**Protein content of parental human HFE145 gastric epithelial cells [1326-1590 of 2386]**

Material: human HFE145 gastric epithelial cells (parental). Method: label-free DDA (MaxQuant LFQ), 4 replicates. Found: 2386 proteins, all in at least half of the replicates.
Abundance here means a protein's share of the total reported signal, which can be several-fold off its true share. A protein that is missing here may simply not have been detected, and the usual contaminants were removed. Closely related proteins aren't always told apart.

symbol	accession	share (ppm)	found_in
PRKAR1A	P10644	73	4/4
RAC2	P15153	73	3/4
UBE2I	P63279	73	4/4
ATP6V0D1	P61421	73	3/4
TOR1A	O14656	73	4/4
TCOF1	Q13428	73	3/4
PSMC6	P62333	72	4/4
EXOC2	Q96KP1	72	4/4
MCAM	P43121	72	4/4
TWF2	Q6IBS0	72	4/4
NDUFA11	Q86Y39	72	4/4
ACACA	Q13085	72	4/4
U2AF2	P26368	72	4/4
TP53	P04637	72	4/4
AP3D1	O14617	72	4/4
PPP2R2A	P63151	72	4/4
PRKACA	P17612	71	4/4
DHRS7	Q9Y394	71	4/4
HPRT1	P00492	71	4/4
CLPTM1L	Q96KA5	71	4/4
ARPC5L	Q9BPX5	71	4/4
LACTB	P83111	71	3/4
SLC25A22	Q9H936	71	4/4
HMOX1	P09601	71	4/4
SLC7A1	P30825	71	4/4
DDX21	Q9NR30	71	4/4
TSFM	P43897	71	3/4
ATP6V1E1	P36543	70	4/4
NONO	Q15233	70	4/4
GRPEL1	Q9HAV7	70	4/4
CEMIP2	Q9UHN6	70	4/4
GSR	P00390	70	3/4
DDX19A	Q9NUU7	70	4/4
RAP1A	P62834	70	4/4
ARL8A	Q96BM9	70	4/4
TSG101	Q99816	70	4/4
DNAJB12	Q9NXW2	70	4/4
SCARB1	Q8WTV0	69	4/4
RAB11FIP5	Q9BXF6	69	4/4
CNOT2	Q9NZN8	69	4/4
ABR	Q12979	69	4/4
PPA1	Q15181	69	4/4
GSN	P06396	69	4/4
ARHGEF7	Q14155	68	4/4
PCM1	Q15154	68	3/4
RIC8A	Q9NPQ8	68	3/4
SH3GLB2	Q9NR46	68	4/4
PRKAR2A	P13861	68	4/4
COPZ1	P61923	67	4/4
GNG2	P59768	67	4/4
KPNA4	O00629	67	4/4
WFS1	O76024	67	4/4
PSMC4	P43686	67	4/4
NUP88	Q99567	67	4/4
AGPAT2	O15120	67	3/4
HAT1	O14929	67	4/4
DNAJC2	Q99543	67	4/4
GOLGA7	Q7Z5G4	67	4/4
AK1	P00568	67	4/4
CYP4F11	Q9HBI6	67	4/4
ACBD5	Q5T8D3	67	4/4
FNDC3A	Q9Y2H6	67	4/4
SAR1B	Q9Y6B6	66	4/4
LMAN2L	Q9H0V9	66	4/4
GET3	O43681	66	4/4
MACROH2A1	O75367	66	4/4
PIN4	Q9Y237	66	4/4
OLA1	Q9NTK5	66	4/4
PSMB6	P28072	66	4/4
IDH3B	O43837	66	4/4
KDSR	Q06136	66	4/4
CASK	O14936	66	4/4
EXOC5	O00471	66	4/4
NDUFV3	P56181	66	4/4
AHNAK2	Q8IVF2	66	4/4
PTGFRN	Q9P2B2	65	4/4
TMEM256	Q8N2U0	65	4/4
NAA50	Q9GZZ1	65	4/4
MTX2	O75431	65	4/4
ATIC	P31939	65	4/4
LBR	Q14739	65	4/4
SLC1A4	P43007	65	4/4
GNAQ	P50148	65	4/4
ITPA	Q9BY32	64	4/4
NAA10	P41227	64	4/4
BAG3	O95817	64	4/4
PDGFRB	P09619	64	4/4
BET1	O15155	64	4/4
PRMT1	Q99873	63	3/4
ALYREF	Q86V81	63	4/4
GLS	O94925	63	4/4
COL7A1	Q02388	63	4/4
YIF1B	Q5BJH7	63	4/4
HSD17B11	Q8NBQ5	63	4/4
SLC43A3	Q8NBI5	63	4/4
BPNT2	Q9NX62	63	4/4
COL5A2	P05997	63	3/4
MYLK	Q15746	62	4/4
ADH5	P11766	62	4/4
CKAP2	Q8WWK9	62	3/4
CMPK1	P30085	62	4/4
IDH3A	P50213	62	4/4
OTUB1	Q96FW1	62	4/4
EEF1E1	O43324	62	4/4
SCYL1	Q96KG9	61	4/4
ELOB	Q15370	61	4/4
LAMTOR5	O43504	61	3/4
RBMX/RBMXL1	P38159	61	4/4
LRPAP1	P30533	61	4/4
TMEM237	Q96Q45	61	4/4
HNRNPA3	P51991	61	4/4
AP3B1	O00203	61	4/4
RAB22A	Q9UL26	60	4/4
TOR1AIP2	Q8NFQ8	60	4/4
UBTD1	Q9HAC8	60	4/4
PITPNB	P48739	60	4/4
ADPGK	Q9BRR6	60	4/4
CLASP1	Q7Z460	60	4/4
KHDRBS1	Q07666	60	4/4
LPP	Q93052	60	4/4
MCM3	P25205	60	4/4
UBE2M	P61081	60	4/4
MSH2	P43246	60	4/4
LACTB2	Q53H82	60	3/4
TBCD	Q9BTW9	59	4/4
MCM7	P33993	59	4/4
CSK	P41240	59	4/4
DNAAF5	Q86Y56	59	3/4
BUB3	O43684	59	4/4
IST1	P53990	59	3/4
SLC30A1	Q9Y6M5	59	4/4
FKBP10	Q96AY3	59	4/4
SNU13	P55769	59	4/4
WASHC4	Q2M389	59	4/4
SDC1	P18827	59	4/4
ASAP1	Q9ULH1	59	4/4
HNRNPH3	P31942	58	4/4
BPNT1	O95861	58	3/4
STX10	O60499	58	4/4
NECTIN2	Q92692	58	4/4
ENG	P17813	58	4/4
TALDO1	P37837	58	4/4
MSH6	P52701	58	4/4
KARS1	Q15046	58	4/4
TUBGCP2	Q9BSJ2	58	4/4
TFG	Q92734	58	3/4
SH3PXD2B	A1X283	57	4/4
MARCKSL1	P49006	57	4/4
LRRC57	Q8N9N7	57	4/4
SEC23IP	Q9Y6Y8	57	4/4
ATP6AP1	Q15904	57	4/4
RNF214	Q8ND24	57	3/4
SRI	P30626	57	4/4
MYO5A	Q9Y4I1	57	4/4
MAPK1	P28482	57	4/4
RAB27A	P51159	57	4/4
CHMP6	Q96FZ7	57	4/4
NFXL1	Q6ZNB6	57	4/4
NEK9	Q8TD19	57	3/4
THEM6	Q8WUY1	57	4/4
CHLSN	Q9BRJ6	57	4/4
TARDBP	Q13148	56	4/4
RAD23B	P54727	56	4/4
SUCLA2	Q9P2R7	56	4/4
OXSR1	O95747	56	4/4
CDS2	O95674	56	4/4
NPTN	Q9Y639	56	4/4
PRPF8	Q6P2Q9	56	4/4
FAU	P62861	56	2/4
RFC4	P35249	56	4/4
MAP7D1	Q3KQU3	56	4/4
HK2	P52789	56	3/4
TIMM44	O43615	56	4/4
FADS1	O60427	56	3/4
IGF2BP2	Q9Y6M1	56	4/4
HIP1	O00291	56	4/4
SOAT1	P35610	56	4/4
TIMM13	Q9Y5L4	56	4/4
PRDX4	Q13162	56	4/4
RAB3B	P20337	55	4/4
GLO1	Q04760	55	4/4
TMOD3	Q9NYL9	55	4/4
A0A1W2PNV4	A0A1W2PNV4	55	4/4
GPC6	Q9Y625	55	4/4
ALG5	Q9Y673	55	4/4
GEMIN5	Q8TEQ6	55	4/4
TK1	P04183	55	4/4
NEDD8	Q15843	55	3/4
AIMP2	Q13155	55	4/4
ELMOD2	Q8IZ81	55	4/4
RDH14	Q9HBH5	55	4/4
TAX1BP3	O14907	55	3/4
HSDL2	Q6YN16	55	4/4
NPC1	O15118	55	3/4
GSDME	O60443	55	4/4
S100A16	Q96FQ6	55	3/4
VPS53	Q5VIR6	55	4/4
SNRNP200	O75643	55	4/4
TMEM230	Q96A57	55	4/4
FMNL3	Q8IVF7	54	4/4
PIGK	Q92643	54	4/4
TACO1	Q9BSH4	54	4/4
CSNK2B	P67870	54	4/4
SNX27	Q96L92	54	4/4
EFTUD2	Q15029	54	4/4
PCNP	Q8WW12	54	4/4
NIT2	Q9NQR4	54	3/4
RELL1	Q8IUW5	54	3/4
GRHPR	Q9UBQ7	54	4/4
PPP3CA/PPP3CB	Q08209	53	4/4
CPD	O75976	53	4/4
ERGIC3	Q9Y282	53	4/4
CNPY2	Q9Y2B0	53	4/4
COPS3	Q9UNS2	53	4/4
GOLIM4	O00461	53	4/4
ARFIP1	P53367	53	3/4
PEX3	P56589	53	4/4
EPS15L1	Q9UBC2	53	4/4
TP53I11	E9PPM1	53	3/4
FRYL	O94915	53	4/4
WDR45B	Q5MNZ6	53	3/4
CAT	P04040	53	4/4
SH3GL1	Q99961	53	4/4
CFL2	Q9Y281	53	4/4
MTOR	P42345	53	4/4
SPECC1	Q5M775	52	4/4
TPM2	P07951	52	4/4
TOMM22	Q9NS69	52	4/4
SCO1	O75880	52	4/4
MICU1	Q9BPX6	52	4/4
AIFM2	Q9BRQ8	52	4/4
PCNA	P12004	52	3/4
DTYMK	P23919	52	4/4
POLDIP2	Q9Y2S7	52	4/4
SIGMAR1	Q99720	52	4/4
AP1M2	Q9Y6Q5	52	3/4
PSMD14	O00487	52	4/4
MAP4K4	O95819	52	4/4
ENAH	Q8N8S7	52	4/4
LEMD2	Q8NC56	52	4/4
ACOT9	Q9Y305	52	4/4
KHSRP	Q92945	51	3/4
CAPN5	O15484	51	4/4
LRRC8C	Q8TDW0	51	4/4
SPCS3	P61009	51	2/4
ATOX1	O00244	51	3/4
SLC35B2	Q8TB61	51	4/4
ANO10	Q9NW15	51	4/4
AHCYL2	Q96HN2	51	4/4
QSOX2	Q6ZRP7	51	4/4
CIP2A	Q8TCG1	51	3/4
GAA	P10253	51	4/4
SEC24B	O95487	51	4/4
GOSR1	O95249	51	4/4
IVD	P26440	51	4/4
LMNB2	Q03252	51	4/4
WASHC2C/WASHC2A	Q9Y4E1	51	4/4
LDLR	P01130	51	4/4
SLC2A3/SLC2A14	P11169	51	3/4
UBA5	Q9GZZ9	51	3/4
HNRNPR	O43390	51	4/4
ALG2	Q9H553	51	4/4
SH3GLB1	Q9Y371	50	3/4
SERPINB6	P35237	50	4/4
NHSL3	Q9P206	50	4/4